Sdha (Succinate dehydrogenase [ubiquinone] flavoprotein subunit, mitochondrial) in Rattus norvegicus

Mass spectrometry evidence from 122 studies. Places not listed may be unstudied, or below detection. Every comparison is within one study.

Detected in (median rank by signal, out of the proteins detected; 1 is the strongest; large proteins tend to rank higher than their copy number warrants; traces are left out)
• left ventricle: rank 51 of 5400 (1 study)
• right ventricle: rank 41 of 3200 (2 studies, 40 to 42)
• right atrium: rank 75 of 5700 (1 study)
• kidney tubules: rank 77 of 5900 (1 study)
• left atrium: rank 85 of 5600 (1 study)
• heart left ventricle: rank 68 of 3000 (6 studies, 33 to 120)
• heart ventricle: rank 62 of 2100 (1 study)
• heart: rank 64 of 2100 (14 studies, middle half 51 to 110)
• cardiomyocyte-neuron co-culture: rank 75 of 2500 (1 study)
• cardiomyocytes: rank 110 of 3500 (4 studies, 81 to 350)
• glomerulus: rank 160 of 6200 (1 study)
• spinal dorsal horn: rank 92 of 1700 (1 study)
• atrial cardiomyocytes: rank 150 of 4400 (1 study)
• medial amygdala: rank 170 of 4500 (1 study)
• kidney: rank 160 of 4000 (6 studies, 150 to 180)
• medial prefrontal cortex: rank 180 of 4500 (1 study)
• Sertoli cells: rank 190 of 4400 (1 study)
• visual cortex: rank 130 of 1900 (1 study)
• biotube graft: rank 130 of 1600 (1 study)
• spermatocytes: rank 220 of 4300 (1 study)
• frontal cortex: rank 250 of 5800 (2 studies, 220 to 280)
• plantaris muscle: rank 110 of 1100 (1 study)
• oligodendrocyte precursor cells: rank 200 of 3400 (1 study)
• hippocampus: rank 220 of 4000 (11 studies, middle half 190 to 270)
• primitive heart tube: rank 300 of 7100 (1 study)
• liver: rank 200 of 3000 (14 studies, middle half 140 to 310)
• skeletal muscle: rank 190 of 2600 (2 studies, 140 to 240)
• nucleus accumbens: rank 290 of 5900 (2 studies, 200 to 380)
• neocortex: rank 220 of 3300 (1 study)
• colon: rank 160 of 1800 (1 study)
• thymus: rank 240 of 3800 (1 study)
• ovary: rank 200 of 2400 (1 study)
• cortical neurons: rank 240 of 3300 (2 studies, 200 to 270)
• primary hepatocytes: rank 190 of 2200 (1 study)
• spermatids: rank 280 of 4200 (1 study)
• muscle: rank 160 of 1400 (1 study)
• brain: rank 260 of 3200 (9 studies, middle half 190 to 280)
• cochlea: rank 200 of 2000 (1 study)
• submandibular gland: rank 310 of 4700 (1 study)
• neurointermediate lobe of pituitary: rank 430 of 7400 (2 studies, 330 to 530)
• lateral septum: rank 310 of 3800 (1 study)
• spinal cord: rank 380 of 5500 (4 studies, 240 to 720)
• gastrocnemius muscle: rank 100 of 400 (1 study)
• INS-1 cells: rank 380 of 5000 (1 study)
• cultured neuronal cells: rank 470 of 6300 (1 study)
• bone marrow mesenchymal stromal cells: rank 510 of 7300 (1 study)
• trigeminal ganglion: rank 420 of 4800 (1 study)
• ependymal cells: rank 220 of 1100 (1 study)
• heart primordium: rank 550 of 7200 (1 study)
• cerebral cortex: rank 410 of 3900 (1 study)
• tibialis anterior muscle: rank 170 of 640 (1 study)
• R28 cells: rank 500 of 4200 (1 study)
• C6 cells: rank 260 of 1100 (2 studies)
• NR8383 cells: rank 490 of 3700 (2 studies, 420 to 570)
• prostate: rank 510 of 3900 (1 study)
• INS-1 832/13 cells: rank 490 of 3200 (1 study)
• NR8383 macrophages: rank 310 of 1300 (1 study)
• RCS cells: rank 520 of 3400 (1 study)
• astrocytes: rank 430 of 2200 (2 studies, 400 to 470)
• INS-1E cells: rank 740 of 6300 (2 studies, 580 to 910)
• cardiac fibroblasts: rank 510 of 2800 (1 study)
• cerebellum molecular layer: rank 770 of 5100 (1 study)
• cerebellar white matter: rank 770 of 4900 (1 study)
• testis: rank 630 of 3000 (4 studies, 590 to 690)
• lung: rank 860 of 5100 (3 studies, 530 to 870)
• liver microtissues: rank 380 of 880 (1 study)
• retina: rank 340 of 690 (1 study)
• spleen: rank 790 of 2600 (1 study)
• PC12 cells: rank 1000 of 3600 (1 study)

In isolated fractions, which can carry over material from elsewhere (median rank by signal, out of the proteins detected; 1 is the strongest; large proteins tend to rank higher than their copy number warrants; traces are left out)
• kidney, mitochondria: rank 12 of 810 (1 study)
• heart, mitochondria: rank 12 of 790 (1 study)
• right ventricle, mitochondria: rank 29 of 2500 (1 study)
• cardiomyocytes, membranes and myofilaments: rank 38 of 1500 (1 study)
• liver, microsomes: rank 92 of 5400 (1 study)
• hippocampus, synaptosomes: rank 72 of 2100 (1 study)
• prefrontal cortex, synaptosomes: rank 70 of 1800 (1 study)
• frontal cortex, synaptosomes: rank 140 of 6700 (1 study)
• striatum, membranes: rank 120 of 2400 (1 study)
• cultured neurons, membranes: rank 140 of 2300 (1 study)
• hippocampus, synaptoneurosomes: rank 260 of 3800 (1 study)
• prefrontal cortex, cytosol: rank 180 of 1200 (2 studies, 170 to 180)
• INS-1E cells, membranes: rank 520 of 9300 (1 study)
• prefrontal cortex, non-synaptic mitochondria: rank 240 of 960 (1 study)
• L6 myoblasts, membranes: rank 760 of 6200 (1 study)
• INS-1E cells, nucleus: rank 1900 of 9300 (1 study)

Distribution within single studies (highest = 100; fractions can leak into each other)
• right ventricle 100, left ventricle 91, right atrium 39, left atrium 37
• heart 100, skeletal muscle 51, kidney 39, liver 21, down to lung 4
• kidney 100, skeletal muscle 58, testis 16, lung 11
• kidney 100, liver 55, brain 50, testis 22
• tumor cell spheroids 100, microvascular fragment spheroids 51, angiotumoroids 14
• fractions of INS-1E cells: membranes 100, whole 55, nucleus 23, cytoplasm 1

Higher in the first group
• 7-day myotubes vs undifferentiated myoblasts [membrane-enriched fraction of rat L6 myoblast cell line differentiated into myotubes]: 1.5x (n=3)

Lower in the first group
• angiotumoroid (tumor cells plus microvascular fragments) vs tumor cell spheroid [angiotumoroids of primary rat breast tumor cells co-cultured with adipose-derived microvascular fragments in low-attachment culture vs spheroids of primary rat breast tumor cells grown in low-attachment culture]: 6.6x (n=4)
• angiotumoroid (tumor cells plus microvascular fragments) vs microvascular fragment spheroid [angiotumoroids of primary rat breast tumor cells co-cultured with adipose-derived microvascular fragments in low-attachment culture vs spheroids of rat adipose-derived microvascular fragments grown in low-attachment culture]: 3.5x (n=4)

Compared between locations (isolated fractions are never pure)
• C6 glioma cells vs astrocytes [Rattus norvegicus]: 1.6x higher (n=11)
• cardiac fibroblasts vs cardiomyocytes [Rattus norvegicus]: 4.8x lower (n=3)
• cytoplasm vs total lysate [Rattus norvegicus INS-1E cells]: 68x lower (n=3)
• membrane fraction vs total lysate [Rattus norvegicus INS-1E cells]: 1.5x higher (n=3)
• nucleus vs total lysate [Rattus norvegicus INS-1E cells]: 2.2x lower (n=3)
• kidney vs lung [Rattus norvegicus]: 12x higher (n=8, technical repeats)
• kidney vs liver [Rattus norvegicus]: 1.7x higher (n=3)
• tubules vs glomeruli, after ex vivo perifusion [Rattus norvegicus]: 2.8x higher (n=3)
• left atrium vs left ventricle [heart tissue of rats]: 2.3x lower (n=3)
• lung vs kidney [Rattus norvegicus]: 9.8x lower (n=4)
• skeletal muscle vs liver, both fresh frozen [Rattus norvegicus]: 2.5x higher (n=4)
• right atrium vs right ventricle [heart tissue of rats]: 2.5x lower (n=3)
• leg muscle vs kidney [Rattus norvegicus]: 1.6x lower (n=4)
• testis vs liver, both fresh frozen [Rattus norvegicus]: 2.9x lower (n=4)
• testis vs kidney [Rattus norvegicus]: 6.1x lower (n=4)
• testis vs liver [Rattus norvegicus]: 2.3x lower (n=3)